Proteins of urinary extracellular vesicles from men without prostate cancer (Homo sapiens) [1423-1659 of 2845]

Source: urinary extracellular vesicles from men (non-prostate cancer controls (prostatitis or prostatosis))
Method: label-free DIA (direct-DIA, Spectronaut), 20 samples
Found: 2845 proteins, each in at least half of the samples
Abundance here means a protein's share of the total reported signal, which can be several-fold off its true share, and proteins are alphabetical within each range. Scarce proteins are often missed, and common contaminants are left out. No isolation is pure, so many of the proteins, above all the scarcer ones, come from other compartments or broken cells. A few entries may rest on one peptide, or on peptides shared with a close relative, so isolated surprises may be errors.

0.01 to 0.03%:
A2M – Alpha-2-macroglobulin  annotated in: secreted
ABHD14A – Protein ABHD14A  annotated in: cytoplasm and membrane
ABI1 – Abl interactor 1  annotated in: cytoplasm and nucleus
ABRACL – Costars family protein ABRACL
ACAT2 – Acetyl-CoA acetyltransferase, cytosolic  annotated in: cytoplasm and cytosol
ACLY – ATP-citrate synthase  annotated in: cytoplasm and cytosol
ADAM10 – Disintegrin and metalloproteinase domain-containing protein 10  annotated in: cell membrane and Golgi
ADAM9 – Disintegrin and metalloproteinase domain-containing protein 9  annotated in: cell membrane and secreted
ADAMTSL1 – ADAMTS-like protein 1  annotated in: secreted and extracellular space
ADGRF5 – Adhesion G protein-coupled receptor F5  annotated in: cell membrane
ADH6 – Alcohol dehydrogenase 6  annotated in: cytoplasm
AGMAT – Guanidino acid hydrolase, mitochondrial  annotated in: mitochondrion
AKAP7 – A-kinase anchor protein 7 isoforms alpha and beta  annotated in: lateral cell membrane and apical cell membrane
ANGPTL3 – Angiopoietin-related protein 3  annotated in: secreted and cell projection
ANO6 – Anoctamin-6  annotated in: cell membrane
AP2A2 – AP-2 complex subunit alpha-2  annotated in: cell membrane and membrane
ARHGAP1 – Rho GTPase-activating protein 1  annotated in: cytoplasm
ARL8B – ADP-ribosylation factor-like protein 8B  annotated in: late endosome membrane and lysosome
ARPC1B – Actin-related protein 2/3 complex subunit 1B  annotated in: cytoplasm and cytoskeleton
ART3 – Ecto-ADP-ribosyltransferase 3  annotated in: cell membrane
ASPA – Aspartoacylase  annotated in: cytoplasm and nucleus
ASPDH – Aspartate dehydrogenase domain-containing protein
ATP8B1 – Phospholipid-transporting ATPase IC  annotated in: cell membrane and apical cell membrane
AXL – Tyrosine-protein kinase receptor UFO  annotated in: cell membrane
BCHE – Cholinesterase  annotated in: secreted
BRI3 – Membrane protein BRI3  annotated in: lysosome and cytoplasm
BZW1 – eIF5-mimic protein 2
C1S – Complement C1s subcomponent  annotated in: secreted and cell surface
CAB39L – Calcium-binding protein 39-like
CAND1 – Cullin-associated NEDD8-dissociated protein 1  annotated in: cytoplasm and nucleus
CAPS – Calcyphosin  annotated in: cytoplasm
CAT – Catalase  annotated in: peroxisome
CCT4 – T-complex protein 1 subunit delta  annotated in: cytoplasm and melanosome
CD74 – HLA class II histocompatibility antigen gamma chain  annotated in: cell membrane and endoplasmic reticulum
CD84 – SLAM family member 5  annotated in: cell membrane
CEACAM1 – Cell adhesion molecule CEACAM1  annotated in: cell membrane and lateral cell membrane
CLTC – Clathrin heavy chain 1  annotated in: cytoplasmic vesicle membrane and membrane
COL4A6 – Collagen alpha-6(IV) chain  annotated in: secreted and extracellular space
COL5A3 – Collagen alpha-3(V) chain  annotated in: secreted and extracellular space
COL6A2 – Collagen alpha-2(VI) chain  annotated in: secreted and extracellular space
COPS8 – COP9 signalosome complex subunit 8  annotated in: cytoplasm and nucleus
COPZ1 – Coatomer subunit zeta-1  annotated in: cytoplasm and Golgi
CPAMD8 – C3 and PZP-like alpha-2-macroglobulin domain-containing protein 8  annotated in: secreted and cell membrane
CPNE5 – Copine-5  annotated in: perikaryon and cell projection
CRHBP – Corticotropin-releasing factor-binding protein  annotated in: secreted
CSF1R – Macrophage colony-stimulating factor 1 receptor  annotated in: cell membrane
CSRP1 – Cysteine and glycine-rich protein 1  annotated in: nucleus
CTSV – Cathepsin L2  annotated in: lysosome
CUTA – Protein CutA
CXCL10 – C-X-C motif chemokine 10  annotated in: secreted
CXCL14 – C-X-C motif chemokine 14  annotated in: secreted
CYCS – Cytochrome c  annotated in: mitochondrion
DBNL – Drebrin-like protein  annotated in: cytoplasm and cytoskeleton
DCN – Decorin  annotated in: secreted and extracellular space
DDB1 – DNA damage-binding protein 1  annotated in: cytoplasm and nucleus
DEFA1 – Neutrophil defensin 1  annotated in: secreted
DHRS11 – Dehydrogenase/reductase SDR family member 11  annotated in: secreted
ECHS1 – Enoyl-CoA hydratase, mitochondrial  annotated in: mitochondrion
EEF1D – Elongation factor 1-delta  annotated in: nucleus
EEF1E1 – Eukaryotic translation elongation factor 1 epsilon-1  annotated in: cytoplasm and cytosol
EIF1 – Eukaryotic translation initiation factor 1  annotated in: cytoplasm
EIF4A1 – Eukaryotic initiation factor 4A-I  annotated in: cytoplasm and perinuclear region
EML2 – Echinoderm microtubule-associated protein-like 2  annotated in: cytoplasm and cytoskeleton
EPDR1 – Mammalian ependymin-related protein 1  annotated in: lysosome and secreted
FAM107B – Protein FAM107B
FAM234A – Protein FAM234A  annotated in: membrane
FBN1 – Fibrillin-1  annotated in: secreted and extracellular space
FDPS – Farnesyl pyrophosphate synthase  annotated in: cytoplasm
FGB – Fibrinogen beta chain  annotated in: secreted
FHL1 – Four and a half LIM domains protein 1  annotated in: cytoplasm and nucleus
FKBP4 – Peptidyl-prolyl cis-trans isomerase FKBP4  annotated in: cytoplasm and cytosol
FLOT1 – Flotillin-1  annotated in: cell membrane and endosome
FLRT3 – Leucine-rich repeat transmembrane protein FLRT3  annotated in: cell membrane and presynaptic cell membrane
GALNT16 – Polypeptide N-acetylgalactosaminyltransferase 16  annotated in: Golgi
GALNT7 – N-acetylgalactosaminyltransferase 7  annotated in: Golgi
GAMT – Guanidinoacetate N-methyltransferase
GARS1 – Glycine--tRNA ligase  annotated in: cytoplasm and cell projection
GBE1 – 1,4-alpha-glucan-branching enzyme
GCHFR – GTP cyclohydrolase 1 feedback regulatory protein  annotated in: nucleus and cytoplasm
GDPD3 – Lysophospholipase D GDPD3  annotated in: membrane and cytoplasm
GET3 – ATPase GET3  annotated in: cytoplasm and endoplasmic reticulum
GINM1 – Glycoprotein integral membrane protein 1  annotated in: membrane
GLIPR2 – Golgi-associated plant pathogenesis-related protein 1  annotated in: Golgi
GMPPB – Mannose-1-phosphate guanylyltransferase catalytic subunit beta  annotated in: cytoplasm
GOT2 – Aspartate aminotransferase, mitochondrial  annotated in: mitochondrion and cell membrane
GPHN – Gephyrin  annotated in: postsynaptic cell membrane and cell membrane
GSTM1 – Glutathione S-transferase Mu 1  annotated in: cytoplasm
HAAO – 3-hydroxyanthranilate 3,4-dioxygenase  annotated in: cytoplasm and cytosol
HARS1 – Histidine--tRNA ligase, cytoplasmic  annotated in: cytoplasm
HDGF – Hepatoma-derived growth factor  annotated in: nucleus and cytoplasm
HEBP2 – Heme-binding protein 2  annotated in: cytoplasm and mitochondrion
HINT3 – Adenosine 5'-monophosphoramidase HINT3  annotated in: cytoplasm and nucleus
HLA-DMB – HLA class II histocompatibility antigen, DM beta chain  annotated in: late endosome membrane and lysosome
HMCN1 – Hemicentin-1  annotated in: secreted and extracellular space
HNRNPA2B1 – Heterogeneous nuclear ribonucleoproteins A2/B1  annotated in: nucleus and nucleoplasm
HNRNPD – Heterogeneous nuclear ribonucleoprotein D0  annotated in: nucleus and cytoplasm
HSPA12A – Heat shock 70 kDa protein 12A  annotated in: cytoplasm and nucleus
HSPA4L – Heat shock 70 kDa protein 4L  annotated in: cytoplasm and nucleus
HSPA9 – Stress-70 protein, mitochondrial  annotated in: mitochondrion and nucleus
HSPD1 – 60 kDa heat shock protein, mitochondrial  annotated in: mitochondrion
ICAM2 – Intercellular adhesion molecule 2  annotated in: membrane and cell projection
IGHV1-3 – Immunoglobulin heavy variable 1-3  annotated in: secreted and cell membrane
IGHV3-13 – Immunoglobulin heavy variable 3-13  annotated in: secreted and cell membrane
IGHV3-38-3 – Probable non-functional immunoglobulin heavy variable 3-38-3  annotated in: secreted and cell membrane
IGHV3-64 – Immunoglobulin heavy variable 3-64  annotated in: secreted and cell membrane
IGHV3OR16-9 – Immunoglobulin heavy variable 3/OR16-9 (non-functional)
IGKV1D-13/IGKV1-13 – Immunoglobulin kappa variable 1D-13  annotated in: secreted and cell membrane
IGLC7 – Immunoglobulin lambda constant 7  annotated in: secreted and cell membrane
IGLV1-36 – Immunoglobulin lambda variable 1-36  annotated in: secreted and cell membrane
IGSF8 – Immunoglobulin superfamily member 8  annotated in: cell membrane
IL1R1 – Interleukin-1 receptor type 1  annotated in: membrane and cell membrane
ITGB3 – Integrin beta-3  annotated in: cell membrane and cell projection
ITIH2 – Inter-alpha-trypsin inhibitor heavy chain H2  annotated in: secreted
KIAA1958 – Uncharacterized protein KIAA1958
KPNB1 – Importin subunit beta-1  annotated in: cytoplasm and nucleus
KRT8 – Keratin, type II cytoskeletal 8  annotated in: cytoplasm and nucleus
LAMC1 – Laminin subunit gamma-1  annotated in: secreted and extracellular space
LAMTOR2 – Ragulator complex protein LAMTOR2  annotated in: late endosome membrane and lysosome
LCP1 – Plastin-2  annotated in: cytoplasm and cytoskeleton
LIN7C – Protein lin-7 homolog C  annotated in: cell membrane and basolateral cell membrane
LYN – Tyrosine-protein kinase Lyn  annotated in: cell membrane and nucleus
MAN1B1 – Endoplasmic reticulum mannosyl-oligosaccharide 1,2-alpha-mannosidase  annotated in: endoplasmic reticulum
MAN2A2 – Alpha-mannosidase 2x  annotated in: Golgi
MANBA – Beta-mannosidase  annotated in: lysosome
MAPRE1 – Microtubule-associated protein RP/EB family member 1  annotated in: cytoplasm and cytoskeleton
MAPT – Microtubule-associated protein tau  annotated in: cytoplasm and cytosol
MARS1 – Methionine--tRNA ligase, cytoplasmic  annotated in: cytoplasm and cytosol
MDH2 – Malate dehydrogenase, mitochondrial  annotated in: mitochondrion
MDK – Midkine  annotated in: secreted
MET – Hepatocyte growth factor receptor  annotated in: membrane and secreted
MFGE8 – Lactadherin  annotated in: membrane and secreted
MGAT2 – Alpha-1,6-mannosyl-glycoprotein 2-beta-N-acetylglucosaminyltransferase  annotated in: Golgi
MGLL – Monoglyceride lipase  annotated in: cytoplasm and cytosol
MIOX – Inositol oxygenase  annotated in: cytoplasm
MMP2 – 72 kDa type IV collagenase  annotated in: secreted and extracellular space
MRI1 – Methylthioribose-1-phosphate isomerase  annotated in: nucleus and cytoplasm
MT1X – Metallothionein-1X
MYH9 – Myosin-9  annotated in: cytoplasm and cytoskeleton
MYL12B/MYL12A – Myosin regulatory light chain 12B
MYO1D – Unconventional myosin-Id  annotated in: cytoplasm and perikaryon
NAPG – Gamma-soluble NSF attachment protein  annotated in: membrane and Golgi
NDRG2 – Protein NDRG2  annotated in: cytoplasm and perinuclear region
NEBL – Nebulette  annotated in: cytoplasm
NECTIN3 – Nectin-3  annotated in: cell membrane and postsynaptic cell membrane
NMT2/NMT1 – Glycylpeptide N-tetradecanoyltransferase 2  annotated in: cytoplasm and membrane
NOMO3/NOMO1/NOMO2 – BOS complex subunit NOMO3  annotated in: endoplasmic reticulum
OGN – Mimecan  annotated in: secreted and extracellular space
OPCML – Opioid-binding protein/cell adhesion molecule  annotated in: cell membrane
OSBP – Oxysterol-binding protein 1  annotated in: cytoplasm and cytosol
PABPC1 – Polyadenylate-binding protein 1  annotated in: cytoplasm and stress granule
PAH – Phenylalanine-4-hydroxylase
PARD6B – Partitioning defective 6 homolog beta  annotated in: cytoplasm and cell membrane
PCDHGC5 – Protocadherin gamma-C5  annotated in: cell membrane
PCOLCE – Procollagen C-endopeptidase enhancer 1  annotated in: secreted
PDAP1 – 28 kDa heat- and acid-stable phosphoprotein
PDE6A – Rod cGMP-specific 3',5'-cyclic phosphodiesterase subunit alpha  annotated in: cell membrane and cell projection
PEA15 – Astrocytic phosphoprotein PEA-15  annotated in: cytoplasm
PFKL – ATP-dependent 6-phosphofructokinase, liver type  annotated in: cytoplasm
PFKM – ATP-dependent 6-phosphofructokinase, muscle type  annotated in: cytoplasm
PGAM2 – Phosphoglycerate mutase 2
PGC – Gastricsin  annotated in: secreted
PGM2 – Phosphopentomutase  annotated in: cytoplasm and cytosol
PITHD1 – PITH domain-containing protein 1  annotated in: cytoplasm
PLA1A – Phospholipase A1 member A  annotated in: secreted
PLBD2 – Putative phospholipase B-like 2  annotated in: lysosome
PLCD1 – 1-phosphatidylinositol 4,5-bisphosphate phosphodiesterase delta-1
PLPP1 – Phospholipid phosphatase 1  annotated in: cell membrane and apical cell membrane
PLS1 – Plastin-1  annotated in: cytoplasm and cell projection
PNPO – Pyridoxine-5'-phosphate oxidase
PPM1A – Protein phosphatase 1A  annotated in: nucleus and cytoplasm
PPP1R7 – Protein phosphatase 1 regulatory subunit 7  annotated in: nucleus
PPP2R2A – Serine/threonine-protein phosphatase 2A 55 kDa regulatory subunit B alpha isoform
PROCR – Endothelial protein C receptor  annotated in: membrane
PRR4 – Proline-rich protein 4  annotated in: secreted
PSMA2 – Proteasome subunit alpha type-2  annotated in: cytoplasm and nucleus
PSMD3 – 26S proteasome non-ATPase regulatory subunit 3
PSMF1 – Proteasome inhibitor PI31 subunit  annotated in: cytoplasm and endoplasmic reticulum
PURA – Transcriptional activator protein Pur-alpha  annotated in: nucleus
RAB11FIP1 – Rab11 family-interacting protein 1  annotated in: recycling endosome and cytoplasmic vesicle
RAB1A – Ras-related protein Rab-1A  annotated in: Golgi and endoplasmic reticulum
RAB27A – Ras-related protein Rab-27A  annotated in: membrane and melanosome
RAB3B – Ras-related protein Rab-3B  annotated in: cell membrane and Golgi
RAB3D – Ras-related protein Rab-3D  annotated in: cell membrane
RAB4A – Ras-related protein Rab-4A  annotated in: membrane and cytoplasm
RARS1 – Arginine--tRNA ligase, cytoplasmic  annotated in: cytoplasm and cytosol
RBKS – Ribokinase  annotated in: cytoplasm and nucleus
RBX1 – E3 ubiquitin-protein ligase RBX1  annotated in: cytoplasm and nucleus
RHOB – Rho-related GTP-binding protein RhoB  annotated in: late endosome membrane and cell membrane
RNASE3 – Eosinophil cationic protein  annotated in: secreted
RPL10A – Large ribosomal subunit protein uL1  annotated in: cytoplasm
RPL19 – Large ribosomal subunit protein eL19  annotated in: cytoplasm
RPL4 – Large ribosomal subunit protein uL4  annotated in: cytoplasm
RPS24 – Small ribosomal subunit protein eS24  annotated in: cytoplasm and nucleus
SCRN2 – Secernin-2
SDSL – Serine dehydratase-like
SEMA6D – Semaphorin-6D  annotated in: cell membrane and cytoplasm
SEMG1 – Semenogelin-1  annotated in: secreted
SERINC3 – Serine incorporator 3  annotated in: cell membrane and Golgi
SERPINE2 – Glia-derived nexin  annotated in: secreted and extracellular space
SFTPD – Pulmonary surfactant-associated protein D  annotated in: secreted and extracellular space
SIGLEC1 – Sialoadhesin  annotated in: cell membrane and secreted
SLC13A3 – Na(+)/dicarboxylate cotransporter 3  annotated in: cell membrane
SLC15A2 – Solute carrier family 15 member 2  annotated in: apical cell membrane and cytoplasmic vesicle
SLC17A3 – Sodium-dependent phosphate transport protein 4  annotated in: endoplasmic reticulum and cell membrane
SLC23A1 – Solute carrier family 23 member 1  annotated in: cell membrane
SLC26A11 – Sodium-independent sulfate anion transporter  annotated in: cell membrane and lysosome
SLC36A1 – Proton-coupled amino acid transporter 1  annotated in: cell membrane and apical cell membrane
SLC38A10 – Solute carrier family 38 member 10  annotated in: membrane
SLC47A1 – Multidrug and toxin extrusion protein 1  annotated in: cell membrane and apical cell membrane
SLC4A4 – Electrogenic sodium bicarbonate cotransporter 1  annotated in: basolateral cell membrane and cell membrane
SNX5 – Sorting nexin-5  annotated in: endosome and early endosome
SNX9 – Sorting nexin-9  annotated in: cytoplasmic vesicle membrane and cell membrane
SPAST – Spastin  annotated in: membrane and endoplasmic reticulum
SPR – Sepiapterin reductase  annotated in: cytoplasm
ST3GAL1 – CMP-N-acetylneuraminate-beta-galactosamide-alpha-2,3-sialyltransferase 1  annotated in: Golgi and secreted
ST3GAL4 – CMP-N-acetylneuraminate-beta-galactosamide-alpha-2,3-sialyltransferase 4  annotated in: Golgi and secreted
STC1 – Stanniocalcin-1  annotated in: secreted
SYTL2 – Synaptotagmin-like protein 2  annotated in: cytoplasm and cell membrane
TAC3 – Tachykinin-3  annotated in: secreted
TAGLN2 – Transgelin-2
TARS1 – Threonine--tRNA ligase 1, cytoplasmic  annotated in: cytoplasm
TBC1D10A – TBC1 domain family member 10A  annotated in: cell projection and microvillus
TMEM30A – Cell cycle control protein 50A  annotated in: membrane and cell membrane
TMT1A – Thiol S-methyltransferase TMT1A  annotated in: lipid droplet and endoplasmic reticulum
TNPO1 – Transportin-1  annotated in: cytoplasm and nucleus
TPST2 – Protein-tyrosine sulfotransferase 2  annotated in: Golgi
TRB – T cell receptor beta chain MC.7.G5  annotated in: cell membrane
TSTD1 – Thiosulfate:glutathione sulfurtransferase  annotated in: cytoplasm and perinuclear region
TXNDC16 – Thioredoxin domain-containing protein 16  annotated in: secreted and endoplasmic reticulum
TXNRD1 – Thioredoxin reductase 1, cytoplasmic  annotated in: cytoplasm and nucleus
UCHL3 – Ubiquitin carboxyl-terminal hydrolase isozyme L3  annotated in: cytoplasm
VIL1 – Villin-1  annotated in: cytoplasm and cytoskeleton
VPS35 – Vacuolar protein sorting-associated protein 35  annotated in: cytoplasm and membrane
VPS37C – Vacuolar protein sorting-associated protein 37C  annotated in: late endosome membrane
VSIR – V-type immunoglobulin domain-containing suppressor of T-cell activation  annotated in: cell membrane
WARS1 – Tryptophan--tRNA ligase, cytoplasmic  annotated in: cytoplasm
WFDC1 – WAP four-disulfide core domain protein 1  annotated in: secreted